Title: Proteome of wild-type rat INS1 insulinoma cells (1 to 218 of 5032)

INS1 is a rat insulinoma cell line widely used as a model of pancreatic beta cells, which store insulin in secretory granules formed at the trans-Golgi network. Whole-cell lysates of unmodified cells were digested and analysed by label-free mass spectrometry. They served as the wild-type reference in a study of Cab45, a calcium-binding Golgi protein involved in sorting secretory cargo.

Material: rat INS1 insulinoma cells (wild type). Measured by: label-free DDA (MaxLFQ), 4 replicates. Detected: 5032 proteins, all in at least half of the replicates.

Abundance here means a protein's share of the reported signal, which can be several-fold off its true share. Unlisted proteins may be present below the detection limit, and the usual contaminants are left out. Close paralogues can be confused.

  Actin, cytoplasmic 2 (Actg1) [P63259]	1.5%
  Histone H2B (LOC100910200) [A0A0G2JXI9]	1.2%
  Alpha-enolase (Eno1) [P04764]	1.2%
  Heat shock protein HSP 90-beta (Hsp90ab1) [P34058]	1.2%
  Tubulin beta-4B chain (Tubb4b) [Q6P9T8]	1.2%
  ATP synthase F(1) complex catalytic subunit beta, mitochondrial (Atp5f1b) [P10719]	1.1%
  Heat shock cognate 71 kDa protein (Hspa8) [P63018]	1.1%
  ATP-citrate synthase (Acly) [P16638]	1%
  Elongation factor 2 (Eef2) [P05197]	0.97%
  Elongation factor 1-alpha 1 (Eef1a1) [P62630]	0.93%
  Glyceraldehyde-3-phosphate dehydrogenase (Gapdh) [P04797]	0.87%
  60 kDa heat shock protein, mitochondrial (Hspd1) [P63039]	0.82%
  Pyruvate kinase PKM (Pkm) [P11980]	0.81%
  Tubulin alpha-1B chain (Tuba1b) [Q6P9V9]	0.79%
  Protein disulfide-isomerase A3 (Pdia3) [P11598]	0.78%
  Endoplasmic reticulum chaperone BiP (Hspa5) [P06761]	0.75%
  Peripherin (Prph) [P21807]	0.67%
  Histone H2A type 2-A (H2ac18) [P0CC09]	0.66%
  Histone H4 (H4c2) [P62804]	0.64%
  ATP synthase F(1) complex subunit alpha, mitochondrial (Atp5f1a) [P15999]	0.62%
  Protein disulfide-isomerase (P4hb) [P04785]	0.6%
  Peptidyl-prolyl cis-trans isomerase A (Ppia) [P10111]	0.59%
  Phosphoglycerate kinase 1 (Pgk1) [P16617]	0.56%
  Stress-70 protein, mitochondrial (Hspa9) [P48721]	0.52%
  Endoplasmin (Hsp90b1) [Q66HD0]	0.51%
  Histone H3 (Hist2h3c2) [D3ZJ08]	0.5%
  Transketolase (Tkt) [G3V826]	0.49%
  Myosin-9 (Myh9) [G3V6P7]	0.45%
  H1.2 linker histone, cluster member (H1f2) [A0A0G2K654]	0.45%
  Malate dehydrogenase, mitochondrial (Mdh2) [P04636]	0.43%
  High mobility group protein B1 (Hmgb1) [P63159]	0.43%
  Transitional endoplasmic reticulum ATPase (Vcp) [P46462]	0.43%
  Heterogeneous nuclear ribonucleoprotein U (Hnrnpu) [Q6IMY8]	0.4%
  Fructose-bisphosphate aldolase A (Aldoa) [P05065]	0.38%
  14-3-3 protein gamma (Ywhag) [P61983]	0.38%
  Tubulin beta-5 chain (Tubb5) [P69897]	0.37%
  Heterogeneous nuclear ribonucleoprotein A3 (Hnrnpa3) [Q6URK4]	0.36%
  Heat shock protein HSP 90-alpha (Hsp90aa1) [P82995]	0.36%
  Elongation factor 1-gamma (Eef1g) [Q68FR6]	0.35%
  Heterogeneous nuclear ribonucleoprotein K (Hnrnpk) [Q5D059]	0.35%
  Nucleophosmin (Npm1) [P13084]	0.34%
  Heterogeneous nuclear ribonucleoproteins A2/B1 (Hnrnpa2b1) [A7VJC2]	0.33%
  Peroxiredoxin-1 (Prdx1) [Q63716]	0.33%
  ADP/ATP translocase 2 (Slc25a5) [Q09073]	0.33%
  Aconitate hydratase, mitochondrial (Aco2) [Q9ER34]	0.32%
  Ubiquitin-ribosomal protein eS31 fusion protein (Rps27a/Ubb/Ubc) [P62982]	0.32%
  Histone H1.1 (H1-1) [D4A3K5]	0.32%
  Sodium/potassium-transporting ATPase subunit alpha-1 (Atp1a1) [P06685]	0.31%
  Heterogeneous nuclear ribonucleoprotein A1 (Hnrnpa1) [P04256]	0.31%
  Stress-induced-phosphoprotein 1 (Stip1) [O35814]	0.3%
  Ubiquitin carboxyl-terminal hydrolase isozyme L1 (Uchl1) [Q00981]	0.3%
  Nucleolin (Ncl) [P13383]	0.3%
  Clathrin heavy chain 1 (Cltc) [P11442]	0.29%
  Heterogeneous nuclear ribonucleoprotein L (Hnrnpl) [F1LQ48]	0.29%
  Prelamin-A/C (Lmna) [P48679]	0.29%
  Heterogeneous nuclear ribonucleoprotein M (Hnrnpm) [Q62826]	0.28%
  Small ribosomal subunit protein eS6 (Rps6) [P62755]	0.27%
  Small ribosomal subunit protein eS1 (Rps3a) [P49242]	0.27%
  T-complex protein 1 subunit beta (Cct2) [Q5XIM9]	0.26%
  Dihydropyrimidinase-related protein 2 (Dpysl2) [P47942]	0.26%
  Large ribosomal subunit protein uL30 (Rpl7) [P05426]	0.25%
  Creatine kinase B-type (Ckb) [P07335]	0.25%
  Rab GDP dissociation inhibitor beta (Gdi2) [P50399]	0.25%
  Histone H2A.Z (H2az1) [P0C0S7]	0.24%
  Large ribosomal subunit protein uL4 (Rpl4) [P50878]	0.24%
  T-complex protein 1 subunit zeta (Cct6a) [Q3MHS9]	0.24%
  Large ribosomal subunit protein uL3 (Rpl3) [P21531]	0.23%
  Non-selective voltage-gated ion channel VDAC1 (Vdac1) [Q9Z2L0]	0.23%
  Bifunctional glutamate/proline--tRNA ligase (Eprs1) [A0A0G2JZI2]	0.23%
  14-3-3 protein epsilon (Ywhae) [P62260]	0.22%
  Phosphoglycerate mutase 1 (Pgam1) [P25113]	0.21%
  Core histone macro-H2A.1 (Macroh2a1) [Q02874]	0.21%
  Cytoplasmic dynein 1 heavy chain 1 (Dync1h1) [P38650]	0.21%
  Carboxypeptidase E (Cpe) [P15087]	0.21%
  Transaldolase (Taldo1) [Q9EQS0]	0.21%
  Peroxiredoxin-2 (Prdx2) [P35704]	0.21%
  Large ribosomal subunit protein uL2 (Rpl8) [P62919]	0.21%
  Large ribosomal subunit protein uL1 (Rpl10a) [P62907]	0.21%
  Large ribosomal subunit protein eL6 (Rpl6) [P21533]	0.21%
  Polyadenylate-binding protein 1 (Pabpc1) [Q9EPH8]	0.21%
  Glutamate dehydrogenase 1, mitochondrial (Glud1) [P10860]	0.2%
  Large ribosomal subunit protein uL18 (Rpl5) [P09895]	0.2%
  Glucose-6-phosphate isomerase (Gpi) [Q6P6V0]	0.2%
  RNA helicase (Eif4a1) [Q6P3V8]	0.2%
  14-3-3 protein zeta/delta (Ywhaz) [P63102]	0.2%
  Large ribosomal subunit protein eL13 (Rpl13) [P41123]	0.2%
  Staphylococcal nuclease domain-containing protein 1 (Snd1) [Q66X93]	0.2%
  Heterogeneous nuclear ribonucleoprotein A/B (Hnrnpab) [Q9QX80]	0.19%
  Small ribosomal subunit protein eS4 (Rps4x) [P62703]	0.19%
  Iqgap1 [G3V7Q7]	0.19%
  ATPase inhibitor, mitochondrial (Atp5if1) [Q03344]	0.19%
  Microtubule-associated protein 1B (Map1b) [P15205]	0.19%
  Ribosome-binding protein 1 (Rrbp1) [F1M853]	0.19%
  ADP/ATP translocase 1 (Slc25a4) [Q05962]	0.19%
  Ubiquitin-like modifier-activating enzyme 1 (Uba1) [Q5U300]	0.19%
  Superoxide dismutase [Cu-Zn] (Sod1) [P07632]	0.18%
  Hydroxyacyl-coenzyme A dehydrogenase, mitochondrial (Hadh) [Q9WVK7]	0.18%
  T-complex protein 1 subunit epsilon (Cct5) [Q68FQ0]	0.18%
  Non-POU domain-containing octamer-binding protein (Nono) [Q5FVM4]	0.18%
  Small ribosomal subunit protein eS7 (Rps7) [P62083]	0.18%
  Keratin, type II cytoskeletal 8 (Krt8) [Q10758]	0.18%
  Large ribosomal subunit protein uL23 (Rpl23a) [P62752]	0.18%
  Matrin-3 (Matr3) [P43244]	0.17%
  T-complex protein 1 subunit gamma (Cct3) [Q6P502]	0.17%
  Destrin (Dstn) [Q7M0E3]	0.17%
  Elongation factor 1-alpha 2 (Eef1a2) [P62632]	0.17%
  Spectrin alpha chain, non-erythrocytic 1 (Sptan1) [P16086]	0.17%
  A0A0G2K8K0	0.17%
  Lamin-B1 (Lmnb1) [P70615]	0.17%
  Fatty acid synthase (Fasn) [P12785]	0.17%
  Large ribosomal subunit protein eL8 (Rpl7a) [P62425]	0.17%
  T-complex protein 1 subunit theta (Cct8) [D4ACB8]	0.17%
  Rho GDP-dissociation inhibitor 1 (Arhgdia) [Q5XI73]	0.16%
  Histone H2A type 1-E (H2aj) [P0C170]	0.16%
  Vil1 [B5DFA0]	0.16%
  Heat shock 70 kDa protein 4 (Hspa4) [O88600]	0.16%
  Aspartate aminotransferase, mitochondrial (Got2) [P00507]	0.16%
  Small ribosomal subunit protein uS5 (Rps2) [P27952]	0.16%
  NADPH--cytochrome P450 reductase (Por) [P00388]	0.16%
  Pyruvate kinase PKLR (Pklr) [P12928]	0.16%
  Glycerol-3-phosphate dehydrogenase [NAD(+)], cytoplasmic (Gpd1) [O35077]	0.16%
  GTP-binding nuclear protein Ran (Ran) [P62828]	0.16%
  V-type proton ATPase catalytic subunit A (Atp6v1a) [D4A133]	0.16%
  Tropomyosin alpha-3 chain (Tpm3) [Q63610]	0.15%
  Small ribosomal subunit protein uS13 (Rps18) [P62271]	0.15%
  Large ribosomal subunit protein eL14 (Rpl14) [Q63507]	0.15%
  Tyrosine--tRNA ligase, cytoplasmic (Yars1) [Q4KM49]	0.15%
  Small ribosomal subunit protein uS19 (Rps15) [P62845]	0.15%
  Large ribosomal subunit protein uL24 (Rpl26) [P12749]	0.15%
  Small ribosomal subunit protein eS8 (Rps8) [P62243]	0.15%
  T-complex protein 1 subunit delta (Cct4) [Q7TPB1]	0.15%
  Polypyrimidine tract-binding protein 1 (Ptbp1) [Q00438]	0.14%
  T-complex protein 1 subunit alpha (Tcp1) [P28480]	0.14%
  Large ribosomal subunit protein eL21 (Rpl21) [P20280]	0.14%
  Ribosomal protein L22-like 2 (Rpl22l2) [D3ZSF9]	0.14%
  Phosphatidylethanolamine-binding protein 1 (Pebp1) [P31044]	0.14%
  14-3-3 protein beta/alpha (Ywhab) [P35213]	0.14%
  Trifunctional enzyme subunit alpha, mitochondrial (Hadha) [Q64428]	0.13%
  Nucleoside diphosphate kinase B (Nme2) [P19804]	0.13%
  Rab GDP dissociation inhibitor alpha (Gdi1) [P50398]	0.13%
  Calreticulin (Calr) [P18418]	0.13%
  Probable ATP-dependent RNA helicase DDX5 (Ddx5) [Q6AYI1]	0.13%
  Heterogeneous nuclear ribonucleoprotein A0 (Hnrnpa0) [F1M3H8]	0.13%
  Alpha-internexin (Ina) [P23565]	0.13%
  Citrate synthase, mitochondrial (Cs) [Q8VHF5]	0.13%
  Poly [ADP-ribose] polymerase 1 (Parp1) [P27008]	0.13%
  Importin subunit beta-1 (Kpnb1) [P52296]	0.13%
  Large ribosomal subunit protein uL5 (Rpl11) [P62914]	0.13%
  Adenosylhomocysteinase (Ahcy) [P10760]	0.13%
  Malate dehydrogenase, cytoplasmic (Mdh1) [O88989]	0.13%
  Aldo-keto reductase family 1 member A1 (Akr1a1) [P51635]	0.13%
  Eukaryotic translation initiation factor 5A-1 (Eif5a) [Q3T1J1]	0.12%
  Heterogeneous nuclear ribonucleoprotein H (Hnrnph1) [Q8VHV7]	0.12%
  Talin 1 (Tln1) [G3V852]	0.12%
  Glycine--tRNA ligase (Gars1) [Q5I0G4]	0.12%
  Small ribosomal subunit protein uS10 (Rps20) [P60868]	0.12%
  Large ribosomal subunit protein uL16 (Rpl10) [Q6PDV7]	0.12%
  Alpha-actinin-4 (Actn4) [Q9QXQ0]	0.12%
  Large ribosomal subunit protein uL22 (Rpl17) [P24049]	0.12%
  Glutaminase kidney isoform, mitochondrial (Gls) [P13264]	0.12%
  Membrane-associated progesterone receptor component 1 (Pgrmc1) [P70580]	0.12%
  Elongation factor 1-beta (Eef1b2) [A6IPG1]	0.12%
  Small ribosomal subunit protein uS17 (Rps11) [P62282]	0.12%
  Spectrin beta chain (Sptbn1) [G3V6S0]	0.12%
  Ddx3y [A0A0G2K719]	0.12%
  Small ribosomal subunit protein eS25 (Rps25) [P62853]	0.12%
  Small ribosomal subunit protein uS12 (Rps23) [P62268]	0.12%
  Protein SET (Set) [Q63945]	0.12%
  Glycerol-3-phosphate dehydrogenase, mitochondrial (Gpd2) [P35571]	0.12%
  Large ribosomal subunit protein uL10 (Rplp0) [P19945]	0.12%
  Cofilin-1 (Cfl1) [P45592]	0.11%
  Alanine--tRNA ligase, cytoplasmic (Aars1) [P50475]	0.11%
  Adenylyl cyclase-associated protein 1 (Cap1) [Q08163]	0.11%
  Serine hydroxymethyltransferase (Shmt2) [Q5U3Z7]	0.11%
  Src substrate cortactin (Cttn) [D3ZGE6]	0.11%
  V-type proton ATPase subunit B, brain isoform (Atp6v1b2) [P62815]	0.11%
  Glucosidase 2 subunit beta (Prkcsh) [B1WC34]	0.11%
  Keratin, type I cytoskeletal 18 (Krt18) [Q5BJY9]	0.11%
  Elongation factor 1-delta (Eef1d) [Q68FR9]	0.11%
  Leucine-rich PPR motif-containing protein, mitochondrial (Lrpprc) [Q5SGE0]	0.11%
  Secretagogin (Scgn) [Q6R556]	0.11%
  Small ribosomal subunit protein eS19 (Rps19) [P17074]	0.11%
  Small ribosomal subunit protein uS4 (Rps9) [P29314]	0.11%
  Protein disulfide-isomerase A4 (Pdia4) [P38659]	0.11%
  Synaptotagmin-like protein 4 (Sytl4) [Q8VHQ7]	0.11%
  Spliceosome RNA helicase Ddx39b (Ddx39b) [Q63413]	0.11%
  Stathmin (Stmn1) [P13668]	0.11%
  Dolichyl-diphosphooligosaccharide--protein glycosyltransferase subunit 1 (Rpn1) [P07153]	0.11%
  Triosephosphate isomerase (Tpi1) [P48500]	0.1%
  Structural maintenance of chromosomes protein 1A (Smc1a) [Q9Z1M9]	0.1%
  Small ribosomal subunit protein eS17 (Rps17) [P04644]	0.1%
  Eukaryotic translation initiation factor 4 gamma 1 (Eif4g1) [D4AD15]	0.1%
  Fumarate hydratase, mitochondrial (Fh) [P14408]	0.1%
  Heat shock protein 105 kDa (Hsph1) [Q66HA8]	0.1%
  T-complex protein 1 subunit eta (Cct7) [D4AC23]	0.1%
  Valine--tRNA ligase (Vars1) [Q04462]	0.1%
  Stalled ribosome sensor GCN1 (Gcn1) [F1LRI5]	0.1%
  Eukaryotic translation initiation factor 4B (Eif4b) [Q5RKG9]	0.1%
  Ras GTPase-activating protein-binding protein 1 (G3bp1) [D3ZYS7]	0.099%
  Aldh18a1 [D3ZIE9]	0.099%
  Ras-related C3 botulinum toxin substrate 1 (Rac1) [Q6RUV5]	0.099%
  Proliferating cell nuclear antigen (Pcna) [P04961]	0.099%
  Phosphoribosylformylglycinamidine synthase (Pfas) [D4AB17]	0.099%
  Protein phosphatase 2 scaffold subunit A alpha (Ppp2r1a) [Q5XI34]	0.098%
  Na(+)/H(+) exchange regulatory cofactor NHE-RF1 (Nherf1) [Q9JJ19]	0.098%
  High mobility group protein B2 (Hmgb2) [P52925]	0.096%
  DnaJ homolog subfamily A member 1 (Dnaja1) [P63036]	0.096%
  Serine hydroxymethyltransferase (Shmt1) [Q6TXG7]	0.095%
  Adenosine 5'-monophosphoramidase HINT1 (Hint1) [P62959]	0.095%
  Large ribosomal subunit protein eL28 (Rpl28) [P17702]	0.095%
  Parkinson disease protein 7 homolog (Park7) [O88767]	0.095%
  Calmodulin-3 (Calm3/Calm2/Calm1) [P0DP31]	0.095%
  Large ribosomal subunit protein eL27 (Rpl27) [P61354]	0.094%
  Eukaryotic translation initiation factor 3 subunit A (Eif3a) [Q1JU68]	0.094%
  Myb-binding protein 1A (Mybbp1a) [O35821]	0.094%
  cAMP-dependent protein kinase type I-alpha regulatory subunit (Prkar1a) [P09456]	0.094%
  Serine/arginine-rich splicing factor 1 (Srsf1) [D4A9L2]	0.094%
  Bifunctional purine biosynthesis protein ATIC (Atic) [O35567]	0.093%

Cytoskeletal proteins, glycolytic enzymes, chaperones and histones lead the list, as expected for a whole-cell lysate. Peripherin, an intermediate filament found in neuroendocrine cells, ranks high, consistent with the cells' neuroendocrine character.